Homo sapiens LFNG (Beta-1,3-N-acetylglucosaminyltransferase lunatic fringe) [Q8NES3]

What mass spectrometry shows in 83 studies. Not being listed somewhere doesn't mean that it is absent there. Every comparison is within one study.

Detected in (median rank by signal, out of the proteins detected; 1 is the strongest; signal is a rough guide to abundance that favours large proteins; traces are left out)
  sweat; no. 98 of 920 (2 studies, 94 to 100)
  lens capsule; no. 330 of 680 (2 studies, 190 to 470)
  skeletal muscle organoids; no. 420 of 920 (1 study)
  tear fluid; no. 840 of 2700 (6 studies, 380 to 1800)
  carotid atherosclerotic plaque; no. 1100 of 4400 (1 study)
  cerebrospinal fluid; no. 570 of 1100 (10 studies, middle half 490 to 620)
  urine; no. 900 of 2400 (2 studies, 540 to 1300)
  tear fluid and conjunctival cells; no. 620 of 1100 (1 study)
  aqueous humor; no. 910 of 1500 (2 studies, 680 to 1100)
  meninges; no. 1300 of 3100 (1 study)
  aortic valve; no. 1500 of 3800 (1 study)
  NCI-H660 cells; no. 2400 of 9500 (1 study)
  thoracic aorta; no. 2500 of 6800 (1 study)
  SW1463 cells; no. 2800 of 8600 (1 study)
  neural stem cell spheroids; no. 1600 of 2600 (1 study)
  telencephalic organoids; no. 2700 of 5900 (1 study)
  cortical organoids; no. 2500 of 4900 (1 study)
  anterior lens capsule; no. 2800 of 5500 (1 study)
  liver metastasis; no. 3600 of 7000 (1 study)
  lung; no. 4300 of 8800 (1 study)
  cerebral organoids; no. 4400 of 7700 (2 studies, 3600 to 5100)
  TT cells; no. 4600 of 8100 (1 study)
  myocardium; no. 3900 of 6000 (1 study)
  pancreas; no. 4100 of 6200 (1 study)
  colon goblet cells; no. 4600 of 6800 (1 study)
  articular chondrocytes; no. 4800 of 7200 (1 study)
  MIA PaCa-2 cells; no. 5300 of 8600 (1 study)
  prostate cancer organoids; no. 4900 of 7100 (1 study)
  colon organoids; no. 5100 of 7500 (1 study)

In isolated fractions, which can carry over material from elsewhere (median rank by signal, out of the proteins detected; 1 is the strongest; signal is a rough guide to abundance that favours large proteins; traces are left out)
  colorectal cancer organoids, culture medium; no. 53 of 3700 (1 study)
  NB-19 cells, culture medium; no. 110 of 750 (1 study)
  AsPC-1 cells, culture medium; no. 160 of 1300 (1 study)
  Kelly cells, culture medium; no. 120 of 690 (1 study)
  keratinocytes, culture medium; no. 210 of 1600 (1 study)
  HCC4018 cells, culture medium; no. 220 of 1500 (1 study)
  Man-13 embryonic stem cells, culture medium; no. 310 of 2300 (1 study)
  cerebrospinal fluid, extracellular vesicles; no. 230 of 1300 (1 study)
  HT-29 cells, culture medium; no. 320 of 2200 (1 study)
  PANC-1 cells, culture medium; no. 310 of 1600 (1 study)
  cerebrospinal fluid, bead-enriched fraction; no. 230 of 880 (1 study)
  DiFi cells, extracellular nanoparticles; no. 320 of 1300 (1 study)
  MDA-MB-231 cells, culture medium; no. 440 of 2300 (2 studies, 430 to 460)
  SUIT-2 cells, culture medium; no. 400 of 1900 (1 study)
  H1975 cells, culture medium; no. 320 of 1200 (1 study)
  amniotic fluid, extracellular vesicles; no. 620 of 4100 (2 studies, 610 to 640)
  pancreatic cancer cell lines, culture medium; no. 660 of 4100 (1 study)
  pancreatic cancer stem cells, culture medium; no. 390 of 1400 (1 study)
  pancreatic cancer cells, culture medium; no. 390 of 1300 (1 study)
  HBEC34-KT cells, culture medium; no. 800 of 5000 (1 study)
  COLO 205 cells, culture medium; no. 560 of 2200 (1 study)
  colorectal cancer cell lines, culture medium; no. 780 of 4100 (1 study)
  cancer-associated fibroblasts, culture medium; no. 830 of 4100 (1 study)
  iPSC-derived astrocytes, culture medium; no. 760 of 3100 (1 study)
  LS1034 cells, culture medium; no. 1100 of 5700 (1 study)
  lung cancer cell lines, culture medium; no. 990 of 4100 (1 study)
  SW480 cells, culture medium; no. 1300 of 5100 (1 study)

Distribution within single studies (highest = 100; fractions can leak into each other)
  NCI-H1975 cells culture medium 100, NCI-H1437 cells culture medium 80, NCI-H23 cells culture medium 1

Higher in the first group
  newly synthesized secreted proteins in culture medium of patient-derived colon organoids; microsatellite stable colorectal cancer vs healthy colon: 7.1-fold (n=3)
  10-week cortical organoids differentiated from human induced pluripotent stem cells vs human induced pluripotent stem cells (UCLiOO017-A-1 line); cortical organoids (IDMA medium) vs undifferentiated iPSCs: quantified only in IDMA organoid (n=3)
  embryoid bodies differentiated from human H9 embryonic stem cells vs human H9 embryonic stem cells; embryoid body differentiation vs undifferentiated stem cells: 2.3-fold (n=3)
  microdissected parenchymal regions of pancreas from pancreatic ductal adenocarcinoma patients; neoplastic parenchyma vs histologically healthy acinar parenchyma: 3.1-fold (n=9)
  culture medium of human HaCaT keratinocytes; V8 protease (24 h) vs vehicle control: 2.4-fold (n=5)
  secreted proteins in serum-free conditioned medium of human HS-5 bone marrow stromal cells; LYN knockout vs wild type: quantified only in LYN KO (n=3)
  H9 human embryonic stem cells differentiating into induced neurons by NGN2 induction; day 1 vs day 0 of neuronal differentiation: 6.9-fold (n=2)
  H9 human embryonic stem cells differentiating into induced neurons by NGN2 induction; day 2 vs day 0 of neuronal differentiation: 2.8-fold (n=2)
  H9 human embryonic stem cells differentiating into induced neurons by NGN2 induction; day 4 vs day 0 of neuronal differentiation: 2.5-fold (n=2)
  H9 human embryonic stem cells differentiating into induced neurons by NGN2 induction; day 6 vs day 0 of neuronal differentiation: 2.5-fold (n=2); this study has 2 more such comparisons
  culture medium of human kidney PDGFRβ+ mesenchymal cells; TGF-β1 (24 h) vs untreated: 1.6-fold (n=3)
  culture medium of human kidney PDGFRβ+ mesenchymal cells; TGF-β1 (48 h) vs untreated: 1.4-fold (n=3)
  culture medium of human kidney PDGFRβ+ mesenchymal cells; TGF-β1 (72 h) vs untreated: 1.6-fold (n=3)
  culture medium of human kidney PDGFRβ+ mesenchymal cells; TGF-β1 (96 h) vs untreated: 1.6-fold (n=3)
  human LUHMES cells differentiated towards neurons in culture; day 15 of differentiation vs day 0, wild type: 2.3-fold (n=3)
  conditioned medium of human LX-2 hepatic stellate cell line; TGF-β1 vs untreated: 2-fold (n=4)
  conditioned medium of immortalized Duchenne muscular dystrophy human myotubes; TGFb1 (20 ng/ml, 5 h) vs untreated, both with control siRNA: 14-fold (n=3)
  conditioned medium of immortalized Duchenne muscular dystrophy human myotubes; TGFb1 (20 ng/ml, 5 h) vs untreated, both with SETDB1 knockdown: 7.8-fold (n=3)
  3D neural stem cell spheroids derived from human SBAD2 iPSCs by neural induction vs human SBAD2 induced pluripotent stem cells; day 21 neural stem cells vs day 0 iPSCs: quantified only in D21 control (n=5)
  conditioned medium of placenta-derived mesenchymal stromal cells from human donors; IL-1β priming vs unprimed: 2.1-fold (n=3)
  patient-derived organoids from metastatic prostate cancer (line B110L); olaparib plus abiraterone vs olaparib alone (24 h): 2.3-fold (n=2)
  human ReNcell neural stem cells differentiated into neurons; day 8 vs day 0 of neuronal induction, 2D culture: 1.6-fold (n=2)
  human ReNcell neural stem cells differentiated into neurons; day 18 vs day 0 of neuronal induction, 2D culture: 1.7-fold (n=2)
  human ReNcell neural stem cells differentiated into neurons; day 3 vs day 0 of neuronal induction, 3D culture: 1.7-fold (n=2)
  human ReNcell neural stem cells differentiated into neurons; day 8 vs day 0 of neuronal induction, 3D culture: 2.5-fold (n=2)
  human ReNcell neural stem cells differentiated into neurons; day 18 vs day 0 of neuronal induction, 3D culture: 3.2-fold (n=2)

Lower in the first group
  migrasomes purified from human 786-O renal carcinoma cells; ITM2B knockdown vs control: 1.6-fold (n=3)
  extracellular vesicles isolated from human amniotic fluid; term vs second trimester gestation: 2-fold (n=6)
  concentrated conditioned medium of human bone marrow-derived multipotent stromal cells cultured in serum-free medium; CHIR99021 vs untreated: 2.8-fold (n=4)
  conditioned medium of human DiFi colorectal cancer cells; 3D bioreactor vs 2D plate culture, exomeres: quantified only in Exomere 2D (n=3)
  conditioned medium of human DiFi colorectal cancer cells; 3D bioreactor vs 2D plate culture, supermeres: quantified only in Supermere 2D (n=3)
  human induced pluripotent stem cells 201B7 vs human dermal fibroblasts HDF1388 in culture; iPSC 201B7 vs parental dermal fibroblasts: 2.6-fold (n=3)
  serum-free culture medium of human MDA-MB-231 breast cancer cells; palbociclib (7 days) vs DMSO: 2.9-fold (n=3)
  human NCI-H510 small cell lung cancer cells with doxycycline-inducible ONECUT2; ONECUT2 induction with doxycycline vs uninduced: 1.8-fold (n=4)

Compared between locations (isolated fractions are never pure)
  Homo sapiens cerebrospinal fluid; extracellular vesicles vs input CSF: 7.5-fold higher (n=2, technical repeats)